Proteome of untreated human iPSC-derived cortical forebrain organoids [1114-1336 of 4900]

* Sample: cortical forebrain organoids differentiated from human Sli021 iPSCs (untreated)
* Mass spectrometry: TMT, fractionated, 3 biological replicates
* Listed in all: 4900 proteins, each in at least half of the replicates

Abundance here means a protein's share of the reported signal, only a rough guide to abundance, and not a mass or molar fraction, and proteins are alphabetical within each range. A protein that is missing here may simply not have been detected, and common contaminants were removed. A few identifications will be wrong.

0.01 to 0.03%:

| gene | accession | protein name |
| --- | --- | --- |
| AASDHPPT | Q9NRN7 | L-aminoadipate-semialdehyde dehydrogenase-phosphopantetheinyl transferase |
| ACAD9 | Q9H845 | Complex I assembly factor ACAD9, mitochondrial |
| ACBD5 | Q5T8D3 | Acyl-CoA-binding domain-containing protein 5 |
| ACTR10 | Q9NZ32 | Actin-related protein 10 |
| ADD3 | Q9UEY8 | Gamma-adducin |
| AGPS | O00116 | Alkyldihydroxyacetonephosphate synthase, peroxisomal |
| AGRN | O00468 | Agrin |
| AIMP2 | Q13155 | Aminoacyl tRNA synthase complex-interacting multifunctional protein 2 |
| AK4 | P27144 | Adenylate kinase 4, mitochondrial |
| ANKFY1 | Q9P2R3 | Rabankyrin-5 |
| ANXA7 | P20073 | Annexin A7 |
| AP3B2 | Q13367 | AP-3 complex subunit beta-2 |
| APPL1 | Q9UKG1 | DCC-interacting protein 13-alpha |
| ARGLU1 | Q9NWB6 | Arginine and glutamate-rich protein 1 |
| ARHGAP35 | Q9NRY4 | Rho GTPase-activating protein 35 |
| ARPC3 | O15145 | Actin-related protein 2/3 complex subunit 3 |
| ASPH | Q12797 | Aspartyl/asparaginyl beta-hydroxylase |
| ATP1B2 | P14415 | Sodium/potassium-transporting ATPase subunit beta-2 |
| ATP5MG | O75964 | ATP synthase F(0) complex subunit g, mitochondrial |
| ATP6AP1 | Q15904 | V-type proton ATPase subunit S1 |
| ATP6V0D1 | P61421 | V-type proton ATPase subunit d 1 |
| ATP6V1H | Q9UI12 | V-type proton ATPase subunit H |
| BIN1 | O00499 | Myc box-dependent-interacting protein 1 |
| BPHL | Q86WA6 | Serine hydrolase BPHL |
| BTF3L4 | Q96K17 | Transcription factor BTF3 homolog 4 |
| BUB3 | O43684 | Mitotic checkpoint protein BUB3 |
| BZW2 | Q9Y6E2 | eIF5-mimic protein 1 |
| CADM2 | Q8N3J6 | Cell adhesion molecule 2 |
| CAPNS1 | P04632 | Calpain small subunit 1 |
| CAPZA2 | P47755 | F-actin-capping protein subunit alpha-2 |
| CDK11B | P21127 | Cyclin-dependent kinase 11B |
| CDK5 | Q00535 | Cyclin-dependent kinase 5 |
| CEP170 | Q5SW79 | Centrosomal protein of 170 kDa |
| CETN2 | P41208 | Centrin-2 |
| CFL2 | Q9Y281 | Cofilin-2 |
| CHCHD6 | Q9BRQ6 | MICOS complex subunit MIC25 |
| CHMP1A | Q9HD42 | Charged multivesicular body protein 1a |
| CHMP4B | Q9H444 | Charged multivesicular body protein 4b |
| CLASP1 | Q7Z460 | CLIP-associating protein 1 |
| CLIC4 | Q9Y696 | Chloride intracellular channel protein 4 |
| CNN2 | Q99439 | Calponin-2 |
| COPE | O14579 | Coatomer subunit epsilon |
| CORO1A | P31146 | Coronin-1A |
| COX6B1 | P14854 | Cytochrome c oxidase subunit 6B1 |
| DBT | P11182 | Lipoamide acyltransferase component of branched-chain alpha-keto acid dehydrogenase complex, mitochondrial |
| DCTN4 | Q9UJW0 | Dynactin subunit 4 |
| DCXR | Q7Z4W1 | L-xylulose reductase |
| DDX18 | Q9NVP1 | ATP-dependent RNA helicase DDX18 |
| DDX24 | Q9GZR7 | ATP-dependent RNA helicase DDX24 |
| DENR | O43583 | Density-regulated protein |
| DHCR7 | Q9UBM7 | 7-dehydrocholesterol reductase |
| DIP2B | Q9P265 | Disco-interacting protein 2 homolog B |
| DMXL2 | Q8TDJ6 | DmX-like protein 2 |
| DNAJC11 | Q9NVH1 | DnaJ homolog subfamily C member 11 |
| ECPAS | Q5VYK3 | Proteasome adapter and scaffold protein ECM29 |
| EDC4 | Q6P2E9 | Enhancer of mRNA-decapping protein 4 |
| EIF2AK2 | P19525 | Interferon-induced, double-stranded RNA-activated protein kinase |
| EIF3F | O00303 | Eukaryotic translation initiation factor 3 subunit F |
| EIF5B | O60841 | Eukaryotic translation initiation factor 5B |
| EML4 | Q9HC35 | Echinoderm microtubule-associated protein-like 4 |
| ENAH | Q8N8S7 | Protein enabled homolog |
| ENOPH1 | Q9UHY7 | Enolase-phosphatase E1 |
| EPB41 | P11171 | Protein 4.1 |
| EPHX1 | P07099 | Epoxide hydrolase 1 |
| EPM2AIP1 | Q7L775 | EPM2A-interacting protein 1 |
| ERH | P84090 | Enhancer of rudimentary homolog |
| EXOC4 | Q96A65 | Exocyst complex component 4 |
| FABP3 | P05413 | Fatty acid-binding protein, heart |
| FAF2 | Q96CS3 | FAS-associated factor 2 |
| GBA1 | P04062 | Lysosomal acid glucosylceramidase |
| GDAP1 | Q8TB36 | Ganglioside-induced differentiation-associated protein 1 |
| GIT1 | Q9Y2X7 | ARF GTPase-activating protein GIT1 |
| GNAI1 | P63096 | Guanine nucleotide-binding protein G(i) subunit alpha-1 |
| GNG2 | P59768 | Guanine nucleotide-binding protein G(I)/G(S)/G(O) subunit gamma-2 |
| GPHN | Q9NQX3 | Gephyrin |
| GPS1 | Q13098 | COP9 signalosome complex subunit 1 |
| GPSM1 | Q86YR5 | G-protein-signaling modulator 1 |
| GRHPR | Q9UBQ7 | Glyoxylate reductase/hydroxypyruvate reductase |
| GSTM3 | P21266 | Glutathione S-transferase Mu 3 |
| GYS1 | P13807 | Glycogen [starch] synthase, muscle |
| H1-2 | P16403 | Histone H1.2 |
| H1-4 | P10412 | Histone H1.4 |
| H2AX | P16104 | Histone H2AX |
| H2BC26 | Q8N257 | Histone H2B type 3-B |
| H3Y2 | P0DPK5 | Histone H3.X |
| HARS1 | P12081 | Histidine--tRNA ligase, cytoplasmic |
| HDGF | P51858 | Hepatoma-derived growth factor |
| HECTD4 | Q9Y4D8 | Probable E3 ubiquitin-protein ligase HECTD4 |
| HIBCH | Q6NVY1 | 3-hydroxyisobutyryl-CoA hydrolase, mitochondrial |
| HMGA2 | P52926 | High mobility group protein HMGI-C |
| HNRNPH2 | P55795 | Heterogeneous nuclear ribonucleoprotein H2 |
| HOOK3 | Q86VS8 | Protein Hook homolog 3 |
| HSD17B10 | Q99714 | 3-hydroxyacyl-CoA dehydrogenase type-2 |
| IGF2R | P11717 | Cation-independent mannose-6-phosphate receptor |
| IGFBP5 | P24593 | Insulin-like growth factor-binding protein 5 |
| ILVBL | A1L0T0 | 2-hydroxyacyl-CoA lyase 2 |
| IQGAP1 | P46940 | Ras GTPase-activating-like protein IQGAP1 |
| ITGB1 | P05556 | Integrin beta-1 |
| ITSN1 | Q15811 | Intersectin-1 |
| IVD | P26440 | Isovaleryl-CoA dehydrogenase, mitochondrial |
| LAMTOR1 | Q6IAA8 | Ragulator complex protein LAMTOR1 |
| LANCL1 | O43813 | Glutathione S-transferase LANCL1 |
| LARP1 | Q6PKG0 | La-related protein 1 |
| LCMT1 | Q9UIC8 | Leucine carboxyl methyltransferase 1 |
| LDHA | P00338 | L-lactate dehydrogenase A chain |
| LGALS1 | P09382 | Galectin-1 |
| LUC7L2 | Q9Y383 | Putative RNA-binding protein Luc7-like 2 |
| LYPLA2 | O95372 | Acyl-protein thioesterase 2 |
| MAN2B1 | O00754 | Lysosomal alpha-mannosidase |
| MAOA | P21397 | Amine oxidase [flavin-containing] A |
| MAP2K2 | P36507 | Dual specificity mitogen-activated protein kinase kinase 2 |
| MAT2B | Q9NZL9 | Methionine adenosyltransferase 2 subunit beta |
| MCAM | P43121 | Cell surface glycoprotein MUC18 |
| MCCC2 | Q9HCC0 | Methylcrotonoyl-CoA carboxylase beta chain, mitochondrial |
| MDK | P21741 | Midkine |
| MLEC | Q14165 | Malectin |
| MPP2 | Q14168 | MAGUK p55 subfamily member 2 |
| MSH2 | P43246 | DNA mismatch repair protein Msh2 |
| NAE1 | Q13564 | NEDD8-activating enzyme E1 regulatory subunit |
| NAPA | P54920 | Alpha-soluble NSF attachment protein |
| NAXE | Q8NCW5 | NAD(P)H-hydrate epimerase |
| NDUFA9 | Q16795 | NADH dehydrogenase [ubiquinone] 1 alpha subcomplex subunit 9, mitochondrial |
| NDUFB4 | O95168 | NADH dehydrogenase [ubiquinone] 1 beta subcomplex subunit 4 |
| NDUFV2 | P19404 | NADH dehydrogenase [ubiquinone] flavoprotein 2, mitochondrial |
| NEDD4L | Q96PU5 | E3 ubiquitin-protein ligase NEDD4-like |
| NFASC | O94856 | Neurofascin |
| NME2 | P22392 | Nucleoside diphosphate kinase B |
| NOP58 | Q9Y2X3 | Nucleolar protein 58 |
| NOVA1 | P51513 | RNA-binding protein Nova-1 |
| NOVA2 | Q9UNW9 | RNA-binding protein Nova-2 |
| NPTN | Q9Y639 | Neuroplastin |
| NRP2 | O60462 | Neuropilin-2 |
| NT5C2 | P49902 | Cytosolic purine 5'-nucleotidase |
| NTM | Q9P121 | Neurotrimin |
| NUCKS1 | Q9H1E3 | Nuclear ubiquitous casein and cyclin-dependent kinase substrate 1 |
| NUP205 | Q92621 | Nuclear pore complex protein Nup205 |
| NUP98 | P52948 | Nuclear pore complex protein Nup98-Nup96 |
| OGDH | Q02218 | 2-oxoglutarate dehydrogenase complex component E1 |
| PANK4 | Q9NVE7 | 4'-phosphopantetheine phosphatase |
| PDCD6 | O75340 | Programmed cell death protein 6 |
| PDXK | O00764 | Pyridoxal kinase |
| PFDN2 | Q9UHV9 | Prefoldin subunit 2 |
| PHPT1 | Q9NRX4 | 14 kDa phosphohistidine phosphatase |
| PIN1 | Q13526 | Peptidyl-prolyl cis-trans isomerase NIMA-interacting 1 |
| PITRM1 | Q5JRX3 | Presequence protease, mitochondrial |
| PLCG1 | P19174 | 1-phosphatidylinositol 4,5-bisphosphate phosphodiesterase gamma-1 |
| PLPBP | O94903 | Pyridoxal phosphate homeostasis protein |
| PPAT | Q06203 | Amidophosphoribosyltransferase |
| PPFIA3 | O75145 | Liprin-alpha-3 |
| PPIL1 | Q9Y3C6 | Peptidyl-prolyl cis-trans isomerase-like 1 |
| PPP6C | O00743 | Serine/threonine-protein phosphatase 6 catalytic subunit |
| PRDX4 | Q13162 | Peroxiredoxin-4 |
| PRKACA | P17612 | cAMP-dependent protein kinase catalytic subunit alpha |
| PSMB2 | P49721 | Proteasome subunit beta type-2 |
| PSMB4 | P28070 | Proteasome subunit beta type-4 |
| PTBP1 | P26599 | Polypyrimidine tract-binding protein 1 |
| PTK2 | Q05397 | Focal adhesion kinase 1 |
| PTPA | Q15257 | Serine/threonine-protein phosphatase 2A activator |
| PTPRF | P10586 | Receptor-type tyrosine-protein phosphatase F |
| RAB3GAP1 | Q15042 | Rab3 GTPase-activating protein catalytic subunit |
| RAB3GAP2 | Q9H2M9 | Rab3 GTPase-activating protein non-catalytic subunit |
| RABGAP1 | Q9Y3P9 | Rab GTPase-activating protein 1 |
| RBM12 | Q9NTZ6 | RNA-binding protein 12 |
| RBM12B | Q8IXT5 | RNA-binding protein 12B |
| RBM25 | P49756 | RNA-binding protein 25 |
| RCC1 | P18754 | Regulator of chromosome condensation |
| RHEB | Q15382 | GTP-binding protein Rheb |
| RIC8A | Q9NPQ8 | Chaperone Ric-8A |
| RNMT | O43148 | mRNA cap guanine-N(7) methyltransferase |
| RNPS1 | Q15287 | RNA-binding protein with serine-rich domain 1 |
| RPA1 | P27694 | Replication protein A 70 kDa DNA-binding subunit |
| RPL37 | P61927 | Large ribosomal subunit protein eL37 |
| RPS14 | P62263 | Small ribosomal subunit protein uS11 |
| RPS15 | P62841 | Small ribosomal subunit protein uS19 |
| RPS25 | P62851 | Small ribosomal subunit protein eS25 |
| SACM1L | Q9NTJ5 | Phosphatidylinositol-3-phosphatase SAC1 |
| SBDS | Q9Y3A5 | Ribosome maturation protein SBDS |
| SBF1 | O95248 | Myotubularin-related protein 5 |
| SCFD1 | Q8WVM8 | Sec1 family domain-containing protein 1 |
| SEC24C | P53992 | Protein transport protein Sec24C |
| SERPINA3 | P01011 | Alpha-1-antichymotrypsin |
| SF3A3 | Q12874 | Splicing factor 3A subunit 3 |
| SGPL1 | O95470 | Sphingosine-1-phosphate lyase 1 |
| SHTN1 | A0MZ66 | Shootin-1 |
| SLC1A2 | P43004 | Excitatory amino acid transporter 2 |
| SLC25A20 | O43772 | Mitochondrial carnitine/acylcarnitine carrier protein |
| SLC4A4 | Q9Y6R1 | Electrogenic sodium bicarbonate cotransporter 1 |
| SLIT1 | O75093 | Slit homolog 1 protein |
| SLK | Q9H2G2 | STE20-like serine/threonine-protein kinase |
| SNRPA | P09012 | U1 small nuclear ribonucleoprotein A |
| SNX1 | Q13596 | Sorting nexin-1 |
| SRGAP2 | O75044 | SLIT-ROBO Rho GTPase-activating protein 2 |
| SRGAP3 | O43295 | SLIT-ROBO Rho GTPase-activating protein 3 |
| SRP9 | P49458 | Signal recognition particle 9 kDa protein |
| SRPRA | P08240 | Signal recognition particle receptor subunit alpha |
| SSBP1 | Q04837 | Single-stranded DNA-binding protein, mitochondrial |
| STOML2 | Q9UJZ1 | Stomatin-like protein 2, mitochondrial |
| STT3A | P46977 | Dolichyl-diphosphooligosaccharide--protein glycosyltransferase subunit STT3A |
| SUCLG1 | P53597 | Succinate--CoA ligase [ADP/GDP-forming] subunit alpha, mitochondrial |
| SUCLG2 | Q96I99 | Succinate--CoA ligase [GDP-forming] subunit beta, mitochondrial |
| SV2A | Q7L0J3 | Synaptic vesicle glycoprotein 2A |
| SYNJ1 | O43426 | Synaptojanin-1 |
| TECR | Q9NZ01 | Very-long-chain enoyl-CoA reductase |
| TFG | Q92734 | Protein TFG |
| TJP1 | Q07157 | Tight junction protein 1 |
| TLN2 | Q9Y4G6 | Talin-2 |
| TMED2 | Q15363 | Transmembrane emp24 domain-containing protein 2 |
| TMED9 | Q9BVK6 | Transmembrane emp24 domain-containing protein 9 |
| TMSB4X | P62328 | Thymosin beta-4 |
| TMX1 | Q9H3N1 | Thioredoxin-related transmembrane protein 1 |
| TRNT1 | Q96Q11 | CCA tRNA nucleotidyltransferase 1, mitochondrial |
| TTYH3 | Q9C0H2 | Protein tweety homolog 3 |
| TUBA4A | P68366 | Tubulin alpha-4A chain |
| TXNDC5 | Q8NBS9 | Thioredoxin domain-containing protein 5 |
| UBE2M | P61081 | NEDD8-conjugating enzyme Ubc12 |
| UQCRB | P14927 | Cytochrome b-c1 complex subunit 7 |
| UQCRH | P07919 | Cytochrome b-c1 complex subunit 6, mitochondrial |
| USP47 | Q96K76 | Ubiquitin carboxyl-terminal hydrolase 47 |
| VANGL2 | Q9ULK5 | Vang-like protein 2 |
| VBP1 | P61758 | Prefoldin subunit 3 |
| WDR47 | O94967 | WD repeat-containing protein 47 |
| XPO5 | Q9HAV4 | Exportin-5 |
| ZFR | Q96KR1 | Zinc finger RNA-binding protein |